**Staphylococcus aureus SAUSA300_0122 (Siderophore biosynthesis protein, IucA/IucC family) [A0A0H2XIH1]**

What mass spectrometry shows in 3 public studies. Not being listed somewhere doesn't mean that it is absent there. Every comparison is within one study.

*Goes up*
- 500 µM 2,2-dipyridyl (6 h) vs untreated — Staphylococcus aureus USA300 LAC wild-type cells grown in TSB — 2.3x (n=3)
- 6 µM L15 (5 h) vs DMSO — Staphylococcus aureus USA300 Lac (JE2) cells — 1.6x (n=4)

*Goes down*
- 6 h vs 3 h of growth — cells of Staphylococcus aureus USA300 LAC grown in TSB — 1.5x (n=4)
- 16 h vs 3 h of growth — cells of Staphylococcus aureus USA300 LAC grown in TSB — 2.1x (n=4)